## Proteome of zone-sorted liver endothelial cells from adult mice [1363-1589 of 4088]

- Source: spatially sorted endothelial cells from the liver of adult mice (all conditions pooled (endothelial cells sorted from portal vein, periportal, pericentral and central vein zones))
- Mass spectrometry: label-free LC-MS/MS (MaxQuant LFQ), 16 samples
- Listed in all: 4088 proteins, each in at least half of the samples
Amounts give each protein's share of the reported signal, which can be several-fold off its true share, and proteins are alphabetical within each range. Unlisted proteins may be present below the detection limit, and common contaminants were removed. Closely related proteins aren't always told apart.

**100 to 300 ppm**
gene	protein name
Actr1b	Beta-centractin
Agk	Acylglycerol kinase, mitochondrial
Akr1b10	aldose reductase
Anks1a	Ankyrin repeat and SAM domain-containing protein 1A
Btnl9	Butyrophilin-like protein 9
Cdc23	Cell division cycle protein 23 homolog
Col4a1	Collagen alpha-1(IV) chain
Cpd	Carboxypeptidase D
Csrp2	Cysteine and glycine-rich protein 2
Dctn4	Dynactin subunit 4
Eml2	Echinoderm microtubule-associated protein-like 2
Ewsr1	RNA-binding protein EWS
Exoc3	Exocyst complex component 3
Fech	Ferrochelatase, mitochondrial
Gbf1	Golgi-specific brefeldin A-resistance guanine nucleotide exchange factor 1
Gstk1	Glutathione S-transferase kappa 1
Ifi211/Ifi205a	Interferon-activable protein 211
Irgm2	Immunity-related GTPase family M protein 2
Mtpn	Myotrophin
Myl12a	Myosin, light chain 12A, regulatory, non-sarcomeric
Nae1	NEDD8-activating enzyme E1 regulatory subunit
Ndufs3	NADH dehydrogenase [ubiquinone] iron-sulfur protein 3, mitochondrial
Nmt1	Glycylpeptide N-tetradecanoyltransferase 1
Nr3c1	Glucocorticoid receptor
Pmm2	Phosphomannomutase 2
Pon3	Serum paraoxonase/lactonase 3
Pxk	PX domain-containing protein kinase-like protein
Rab18	Ras-related protein Rab-18
Rab5a	Ras-related protein Rab-5A
Rab5b	Ras-related protein Rab-5B
Rbm25	RNA-binding protein 25
Rela	Transcription factor p65
Rpl22	Large ribosomal subunit protein eL22
Rpl24	Large ribosomal subunit protein eL24
Rpl27a	Large ribosomal subunit protein uL15
Rprd1b	Regulation of nuclear pre-mRNA domain-containing protein 1B
Rps15a	Small ribosomal subunit protein uS8
Rufy1	RUN and FYVE domain-containing protein 1
Scamp1	Secretory carrier-associated membrane protein 1
Sec61a1	Protein transport protein Sec61 subunit alpha isoform 1
Sec63	Translocation protein SEC63 homolog
Serpinb6b	NK13
Sgpp1	Sphingosine-1-phosphate phosphatase 1
Smpdl3a	Cyclic GMP-AMP phosphodiesterase SMPDL3A
Snrnp40	U5 small nuclear ribonucleoprotein 40 kDa protein
Snrpd1	Small nuclear ribonucleoprotein Sm D1
Snrpd3	Small nuclear ribonucleoprotein Sm D3
Steap4	Metalloreductase STEAP4
Surf4	Surfeit locus protein 4
Tbcd	Tubulin-specific chaperone D
Tcaf2	TRPM8 channel-associated factor 2
Uba5	Ubiquitin-like modifier-activating enzyme 5
Vac14	Protein VAC14 homolog
Vps16	Vacuolar protein sorting-associated protein 16 homolog
Wdr5	WD repeat-containing protein 5

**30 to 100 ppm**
gene	name
Abhd14b	Putative protein-lysine deacylase ABHD14B
Abi1	Abl interactor 1
Abi3	ABI gene family member 3
Acox1	Peroxisomal acyl-coenzyme A oxidase 1
Acy3	N-acyl-aromatic-L-amino acid amidohydrolase (carboxylate-forming)
Adk	Adenosine kinase
Afap1l1	Actin filament-associated protein 1-like 1
Ago2	Protein argonaute-2
Ahsa1	Activator of 90 kDa heat shock protein ATPase homolog 1
Aimp1	Aminoacyl tRNA synthase complex-interacting multifunctional protein 1
Arfgef2	Brefeldin A-inhibited guanine nucleotide-exchange protein 2
Atg4b	Cysteine protease ATG4B
Atp6v0a1	V-type proton ATPase 116 kDa subunit a 1
Atp6v0d1	V-type proton ATPase subunit d 1
Bag6	Large proline-rich protein BAG6
Bcar1	Breast cancer anti-estrogen resistance protein 1
Bhmt	Betaine--homocysteine S-methyltransferase 1
C2cd2l	Phospholipid transfer protein C2CD2L
Capn5	Calpain-5
Cars1	Cysteine--tRNA ligase, cytoplasmic
Ccs	Copper chaperone for superoxide dismutase
Cdc42ep1	Cdc42 effector protein 1
Ces3a	Carboxylesterase 3A
Cherp	Calcium homeostasis endoplasmic reticulum protein
Clip2	CAP-Gly domain-containing linker protein 2
Cmpk1	UMP-CMP kinase
Cnn2	Calponin-2
Cnrip1	CB1 cannabinoid receptor-interacting protein 1
Cops3	COP9 signalosome complex subunit 3
Copz1	Coatomer subunit zeta-1
Cps1	Carbamoyl-phosphate synthase [ammonia], mitochondrial
Cpsf2	Cleavage and polyadenylation specificity factor subunit 2
Crkl	Crk-like protein
Ctcf	Transcriptional repressor CTCF
Ctps2	CTP synthase 2
Ctss	Cathepsin S
Cttnbp2nl	CTTNBP2 N-terminal-like protein
Cul3	Cullin-3
Cul4a	Cullin-4A
Cyb5b	Cytochrome b5 type B
Ddx3y	ATP-dependent RNA helicase DDX3Y
Dmd	Dystrophin
Echs1	Enoyl-CoA hydratase, mitochondrial
Efnb1	Ephrin-B1
Efr3a	Protein EFR3 homolog A
Eif2a	Eukaryotic translation initiation factor 2A
Eif4b	Eukaryotic translation initiation factor 4B
Eif4h	Eukaryotic translation initiation factor 4H
Eif5b	Eukaryotic translation initiation factor 5B
Epn2	Epsin-2
Erc1	ELKS/Rab6-interacting/CAST family member 1
Exoc3l1	Exocyst complex component 3-like protein
Fchsd2	F-BAR and double SH3 domains protein 2
Fgg	Fibrinogen gamma chain
Fis1	Mitochondrial fission 1 protein
Fxr2	RNA-binding protein FXR2
Galk1	Galactokinase
Gclc	Glutamate--cysteine ligase catalytic subunit
Get3	ATPase GET3
Gigyf2	GRB10-interacting GYF protein 2
Gmfb	Glia maturation factor beta
Gorasp2	Golgi reassembly-stacking protein 2
Gpd1l	Glycerol-3-phosphate dehydrogenase 1-like protein
Gsto1	Glutathione S-transferase omega-1
H2-Q10	H-2 class I histocompatibility antigen, Q10 alpha chain
Hdac7	Histone deacetylase 7
Hgs	Hepatocyte growth factor-regulated tyrosine kinase substrate
Hint1	Adenosine 5'-monophosphoramidase HINT1
Hnrnpdl	Heterogeneous nuclear ribonucleoprotein D-like
Hpcal1	Hippocalcin-like protein 1
Hyal1	Hyaluronidase-1
Ide	Insulin-degrading enzyme
Ifi207	Interferon activated gene 207
Ifi35	Interferon-induced 35 kDa protein homolog
Inpp1	Inositol polyphosphate 1-phosphatase
Ints3	Integrator complex subunit 3
Iqsec1	IQ motif and SEC7 domain-containing protein 1
Itpr2	Inositol 1,4,5-trisphosphate-gated calcium channel ITPR2
Itpr3	Inositol 1,4,5-trisphosphate-gated calcium channel ITPR3
Ivd	Isovaleryl-CoA dehydrogenase, mitochondrial
Luzp1	Leucine zipper protein 1
Lypla1	Acyl-protein thioesterase 1
M6pr	Cation-dependent mannose-6-phosphate receptor
Mat2b	Methionine adenosyltransferase 2 subunit beta
Mcm5	DNA replication licensing factor MCM5
Mcm7	DNA replication licensing factor MCM7
Mecp2	Methyl-CpG-binding protein 2
Mmrn2	Multimerin-2
Mob4	MOB-like protein phocein
Mthfd1	C-1-tetrahydrofolate synthase, cytoplasmic
Mtif2	Translation initiation factor IF-2, mitochondrial
Mtmr2	Phosphatidylinositol-3,5-bisphosphate 3-phosphatase MTMR2
Nagk	N-acetyl-D-glucosamine kinase
Nck1	SH2/SH3 adapter protein Nck1
Nckipsd	NCK-interacting protein with SH3 domain
Ncln	BOS complex subunit NCLN
Ncstn	Nicastrin
Ndufa10	NADH dehydrogenase [ubiquinone] 1 alpha subcomplex subunit 10, mitochondrial
Ndufv3	NADH:ubiquinone oxidoreductase core subunit V3
Nop58	Nucleolar protein 58
Nrbp1	Nuclear receptor-binding protein
Nxf1	Nuclear RNA export factor 1
Oas1a	2'-5'-oligoadenylate synthase 1A
Osbpl11	Oxysterol-binding protein-related protein 11
P4ha1	Prolyl 4-hydroxylase subunit alpha-1
Pabpn1	Polyadenylate-binding protein 2
Pacs1	Phosphofurin acidic cluster sorting protein 1
Pcca	Propionyl-CoA carboxylase alpha chain, mitochondrial
Pcyt1a	Choline-phosphate cytidylyltransferase A
Pik3c2a	Phosphatidylinositol 4-phosphate 3-kinase C2 domain-containing subunit alpha
Plbd2	Putative phospholipase B-like 2
Plcd1	1-phosphatidylinositol 4,5-bisphosphate phosphodiesterase delta-1
Plrg1	Pleiotropic regulator 1
Ppic	Peptidyl-prolyl cis-trans isomerase C
Ppp2r5a	Serine/threonine-protein phosphatase 2A 56 kDa regulatory subunit alpha isoform
Ppp2r5d	Serine/threonine-protein phosphatase 2A 56 kDa regulatory subunit
Preb	Guanine nucleotide-exchange factor SEC12
Prex2	Phosphatidylinositol 3,4,5-trisphosphate-dependent Rac exchanger 2 protein
Psma3	Proteasome subunit alpha type-3
Psmb2	Proteasome subunit beta type-2
Psmb4	Proteasome subunit beta type-4
Psmd14	26S proteasome non-ATPase regulatory subunit 14
Ptgr3	Prostaglandin reductase-3
Rab21	Ras-related protein Rab-21
Ranbp3	Ran-binding protein 3
Rasgrp2	RAS guanyl-releasing protein 2
Rftn1	Raftlin
Rhoc	Rho-related GTP-binding protein RhoC
Rpl18a	Large ribosomal subunit protein eL20
Rpl21	Large ribosomal subunit protein eL21
Rpl23a	Large ribosomal subunit protein uL23
Rps6ka4	Ribosomal protein S6 kinase alpha-4
Rragc	Ras-related GTP-binding protein C
Scarf1	Scavenger receptor class F member 1
Sdhb	Succinate dehydrogenase [ubiquinone] iron-sulfur subunit, mitochondrial
Selenbp1	Methanethiol oxidase
Sh3kbp1	SH3 domain-containing kinase-binding protein 1
She	SH2 domain-containing adapter protein E
Slmap	Sarcolemmal membrane-associated protein
Snrk	SNF-related serine/threonine-protein kinase
Snrpa	U1 small nuclear ribonucleoprotein A
Snrpb/Snrpn	Small nuclear ribonucleoprotein-associated protein B
Srsf2	Serine/arginine-rich splicing factor 2
Ssr1	Translocon-associated protein subunit alpha
Stag1	Cohesin subunit SA-1
Stag2	Cohesin subunit SA-2
Strap	Serine-threonine kinase receptor-associated protein
Sts	Steryl-sulfatase
Stxbp2	Syntaxin-binding protein 2
Suclg1	Succinate--CoA ligase [ADP/GDP-forming] subunit alpha, mitochondrial
Suclg2	Succinate--CoA ligase [GDP-forming] subunit beta, mitochondrial
Tbc1d15	TBC1 domain family member 15
Tbck	TBC domain-containing protein kinase-like protein
Tcof1	Treacle protein
Tfg	TFG protein
Tgtp1/Tgtp2	T-cell-specific guanine nucleotide triphosphate-binding protein 1
Tmed7	Transmembrane emp24 domain-containing protein 7
Tmed9	Transmembrane emp24 domain-containing protein 9
Top2b	DNA topoisomerase 2-beta
Tpd52l2	Tumor protein D54
Trip11	Thyroid hormone receptor interactor 11
Ttc7b	Tetratricopeptide repeat protein 7B
Tubb6	Tubulin beta-6 chain
Ube2n	Ubiquitin-conjugating enzyme E2 N
Usp39	Ubiquitin carboxyl-terminal hydrolase 39
Vapb	Vesicle-associated membrane protein-associated protein B
Vcpip1	Deubiquitinating protein VCPIP1
Vps33a	Vacuolar protein sorting-associated protein 33A
Vps8	Vacuolar protein sorting-associated protein 8 homolog
Wdfy1	WD repeat and FYVE domain-containing protein 1
Xpc	DNA repair protein complementing XP-C cells homolog
Znf207	BUB3-interacting and GLEBS motif-containing protein ZNF207